**Hypoxanthine (entries 1 to 216 of 649)**

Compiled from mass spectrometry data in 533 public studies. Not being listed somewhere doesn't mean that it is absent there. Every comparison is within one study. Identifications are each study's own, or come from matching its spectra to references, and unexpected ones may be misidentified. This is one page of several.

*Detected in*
blood plasma (Homo sapiens)	52 studies
liver (Mus musculus)	37 studies
blood serum (Homo sapiens)	31 studies
blood serum (Mus musculus)	29 studies
blood plasma (Mus musculus)	17 studies
heart (Mus musculus)	16 studies
urine (Homo sapiens)	12 studies
feces (Homo sapiens)	12 studies
kidney (Mus musculus)	12 studies
feces (Mus musculus)	10 studies
infected red blood cells (Plasmodium falciparum with Homo sapiens)	9 studies
brain (Mus musculus)	8 studies
lung (Mus musculus)	8 studies
liver (Rattus norvegicus)	8 studies
K562 cells (Homo sapiens)	7 studies
cecal contents (Mus musculus)	7 studies
cerebrospinal fluid (Homo sapiens)	6 studies
red blood cells (Homo sapiens)	6 studies
skeletal muscle (Mus musculus)	6 studies
gastrocnemius muscle (Mus musculus)	6 studies
bone marrow-derived macrophages (Mus musculus)	6 studies
hippocampus (Mus musculus)	6 studies
liver (Homo sapiens)	5 studies
blood (Homo sapiens)	5 studies
spleen (Mus musculus)	5 studies
cultured cells (Saccharomyces cerevisiae)	5 studies
cultured cells (Escherichia coli)	4 studies
cerebrospinal fluid (Mus musculus)	4 studies
hippocampus (Rattus norvegicus)	4 studies
feces (microbial community with Homo sapiens)	4 studies
skeletal muscle (Bos taurus)	3 studies
MCF-7 cells (Homo sapiens)	3 studies
left ventricle (Homo sapiens)	3 studies
saliva (Homo sapiens)	3 studies
MDA-MB-231 cells (Homo sapiens)	3 studies
HEK293 cells (Homo sapiens)	3 studies
CD8 T cells (Mus musculus)	3 studies
peritoneal macrophages (Mus musculus)	3 studies
urine (Mus musculus)	3 studies
retina (Mus musculus)	3 studies
colon (Mus musculus)	3 studies
cecum (Mus musculus)	3 studies
heart (Rattus norvegicus)	3 studies
blood plasma (Rattus norvegicus)	3 studies
uterine fluid (Bos taurus)	2 studies
L1 larva (Caenorhabditis elegans)	2 studies
blood serum (Canis lupus familiaris)	2 studies
larva (Danio rerio)	2 studies
whole body (Drosophila melanogaster)	2 studies
head (Drosophila melanogaster)	2 studies
prostate cancer cell lines (Homo sapiens)	2 studies
stomach cancer cell lines (Homo sapiens)	2 studies
thyroid cancer cells (Homo sapiens)	2 studies
urinary tract cancer cells (Homo sapiens)	2 studies
pancreas (Homo sapiens)	2 studies
induced neurons (Homo sapiens)	2 studies
platelets (Homo sapiens)	2 studies
glioblastoma (Homo sapiens)	2 studies
cerebellum (Homo sapiens)	2 studies
SEM cells (Homo sapiens)	2 studies
bone marrow (Mus musculus)	2 studies
hypothalamus (Mus musculus)	2 studies
small intestine contents (Mus musculus)	2 studies
heart ventricle (Mus musculus)	2 studies
brown adipose tissue (Mus musculus)	2 studies
macrophages (Mus musculus)	2 studies
red blood cells (Mus musculus)	2 studies
cerebral cortex (Mus musculus)	2 studies
frontal cortex (Mus musculus)	2 studies
cortex (Mus musculus)	2 studies
brain (Rattus norvegicus)	2 studies
right ventricle (Rattus norvegicus)	2 studies
cultured cells (Salmonella enterica)	2 studies
feces (microbial community with Mus musculus)	2 studies
eggs (Aedes albopictus)	1 study
whole animal (Aphaenogaster picea)	1 study
whole body (Apis mellifera)	1 study
inflorescence (Arabidopsis thaliana)	1 study
leaf (Arabidopsis thaliana)	1 study
root (Arabidopsis thaliana)	1 study
cultured cells (Aspergillus section Flavi)	1 study
merozoites (Babesia divergens)	1 study
cultured cells (Bacillus subtilis)	1 study
blood serum (Bos indicus)	1 study
blood plasma (Bos taurus)	1 study
whole animal (Caenorhabditis elegans)	1 study
cultured cells (Candida albicans)	1 study
duodenum (Canis lupus familiaris)	1 study
ileum (Canis lupus familiaris)	1 study
colon (Canis lupus familiaris)	1 study
rectum (Canis lupus familiaris)	1 study
biceps femoris muscle (Canis lupus familiaris)	1 study
long digital extensor muscle (Canis lupus familiaris)	1 study
MDCK cells (Canis lupus familiaris)	1 study
blood plasma (Canis lupus familiaris)	1 study
feces (Canis lupus familiaris)	1 study
blood plasma (Capra hircus)	1 study
milk (Capra hircus)	1 study
protonema (Ceratodon purpureus)	1 study
hemolymph (Cherax tenuimanus)	1 study
mother bulb (Corydalis yanhusuo)	1 study
son bulb (Corydalis yanhusuo)	1 study
whole larva (Danio rerio)	1 study
embryo (Danio rerio)	1 study
liver (Danio rerio)	1 study
brain (Danio rerio)	1 study
eye (Danio rerio)	1 study
fin (Danio rerio)	1 study
heart (Danio rerio)	1 study
intestine (Danio rerio)	1 study
muscle (Danio rerio)	1 study
blood serum (Danio rerio)	1 study
larva (Drosophila melanogaster)	1 study
whole body (Drosophila pseudoobscura)	1 study
whole body (Drosophila sechellia)	1 study
whole body (Drosophila simulans)	1 study
larva (Duponchelia fovealis)	1 study
larva (Duponchelia fovealis with Beauveria bassiana)	1 study
fruit (Eriobotrya japonica)	1 study
feces (Felis catus)	1 study
latex (Hevea brasiliensis)	1 study
autonomic ganglia cancer cell lines (Homo sapiens)	1 study
biliary tract cancer cell lines (Homo sapiens)	1 study
bone cancer cell lines (Homo sapiens)	1 study
breast cancer cell lines (Homo sapiens)	1 study
central nervous system cancer cell lines (Homo sapiens)	1 study
endometrium cancer cell lines (Homo sapiens)	1 study
haematopoietic and lymphoid cancer cell lines (Homo sapiens)	1 study
kidney cancer cell lines (Homo sapiens)	1 study
large intestine cancer cell lines (Homo sapiens)	1 study
liver cancer cell lines (Homo sapiens)	1 study
lung cancer cell lines (Homo sapiens)	1 study
esophagus cancer cell lines (Homo sapiens)	1 study
ovary cancer cell lines (Homo sapiens)	1 study
pancreas cancer cell lines (Homo sapiens)	1 study
pleura cancer cell lines (Homo sapiens)	1 study
skin cancer cell lines (Homo sapiens)	1 study
soft tissue cancer cell lines (Homo sapiens)	1 study
upper aerodigestive tract cancer cell lines (Homo sapiens)	1 study
colon (Homo sapiens)	1 study
MDA-MB-468 cells (Homo sapiens)	1 study
scalp (Homo sapiens)	1 study
glioblastoma stem cells (Homo sapiens)	1 study
AML cell lines (Homo sapiens)	1 study
HL-60 cells (Homo sapiens)	1 study
keratinocytes (Homo sapiens)	1 study
sputum (Homo sapiens)	1 study
pancreatic cyst fluid (Homo sapiens)	1 study
BeWo cells (Homo sapiens)	1 study
prostate (Homo sapiens)	1 study
skeletal muscle (Homo sapiens)	1 study
muscle (Homo sapiens)	1 study
neuroblastoma cell lines (Homo sapiens)	1 study
osteosarcoma cell lines (Homo sapiens)	1 study
ovarian cancer cell lines (Homo sapiens)	1 study
pancreatic cancer cell lines (Homo sapiens)	1 study
soft tissue sarcoma cells (Homo sapiens)	1 study
upper aerodigestive cancer cells (Homo sapiens)	1 study
cord blood plasma (Homo sapiens)	1 study
HTR-8/SVneo cells (Homo sapiens)	1 study
blood serum (Homo sapiens with Plasmodium falciparum)	1 study
fibroblasts (Homo sapiens)	1 study
NCI/ADR-RES cells (Homo sapiens)	1 study
jejunum lumen (Homo sapiens)	1 study
melanoma xenograft tumor (Homo sapiens with Mus musculus)	1 study
blood platelets (Homo sapiens)	1 study
xenograft tumor (Homo sapiens with Mus musculus)	1 study
HK-2 cells (Homo sapiens)	1 study
786-O cells (Homo sapiens)	1 study
786-M1A cells (Homo sapiens)	1 study
786-M2A cells (Homo sapiens)	1 study
HOG cells (Homo sapiens)	1 study
U2OS cells (Homo sapiens)	1 study
monocyte-derived macrophages (Homo sapiens)	1 study
monocyte-derived macrophages (Homo sapiens with Leishmania donovani)	1 study
BT-474 cells (Homo sapiens)	1 study
midbrain organoids (Homo sapiens)	1 study
intestinal lumen (Homo sapiens)	1 study
stool (Homo sapiens)	1 study
neutrophils (Homo sapiens)	1 study
thyroid (Homo sapiens)	1 study
hPSC-derived Schwann cells (Homo sapiens)	1 study
fallopian tube epithelial cells (Homo sapiens)	1 study
ovarian cancer cells (Homo sapiens)	1 study
BIN-67 cells (Homo sapiens)	1 study
A549 cells (Homo sapiens)	1 study
A549 cells (Homo sapiens with Rickettsia parkeri)	1 study
amniotic fluid (Homo sapiens)	1 study
inferior temporal gyrus (Homo sapiens)	1 study
multiple myeloma cells (Homo sapiens)	1 study
peripheral blood mononuclear cells (Homo sapiens)	1 study
tumor-associated myeloid cells (Homo sapiens)	1 study
colorectal cancer cells (Homo sapiens)	1 study
esophagus (Homo sapiens)	1 study
rectal tumor (Homo sapiens)	1 study
KURAMOCHI cells (Homo sapiens)	1 study
cortical organoids (Homo sapiens)	1 study
CD8 CAR-T cells (Homo sapiens)	1 study
feces (Homo sapiens with Campylobacter)	1 study
primary tumor (Homo sapiens)	1 study
metastatic tumor (Homo sapiens)	1 study
JHOC-5 cells (Homo sapiens)	1 study
skin-derived cells (Homo sapiens)	1 study
pulmonary artery smooth muscle cells (Homo sapiens)	1 study
MDA-MB-453 cells (Homo sapiens)	1 study
lymphoblastoid cells (Homo sapiens)	1 study
HT-1080 cells (Homo sapiens)	1 study
iPSC-derived cardiomyocytes (Homo sapiens)	1 study
lung tumor (Homo sapiens)	1 study
T cells (Homo sapiens)	1 study
MIA PaCa-2 cells (Homo sapiens)	1 study
iPSC-derived microglia (Homo sapiens)	1 study
red blood cells (Homo sapiens with Plasmodium falciparum)	1 study
CAR-T cells (Homo sapiens)	1 study
monocytes (Homo sapiens)	1 study
vitreous humor (Homo sapiens)	1 study